== Mycobacterium tuberculosis trpA – Tryptophan synthase alpha chain ==

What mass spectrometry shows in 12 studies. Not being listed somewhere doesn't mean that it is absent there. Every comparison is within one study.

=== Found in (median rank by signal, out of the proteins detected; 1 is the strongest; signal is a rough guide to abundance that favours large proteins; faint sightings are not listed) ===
cultured cells	no. 370 of 2000 (11 studies, middle half 290 to 460)

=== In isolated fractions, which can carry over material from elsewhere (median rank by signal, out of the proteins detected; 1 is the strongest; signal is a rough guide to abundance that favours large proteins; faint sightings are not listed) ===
cultured cells, culture medium	no. 190 of 760 (2 studies, 180 to 200)

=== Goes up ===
acid stress pH 4.5 vs pH 6.5, in culture filtrate of Mycobacterium tuberculosis clinical isolate S169 cultures: 1.6× (n=3)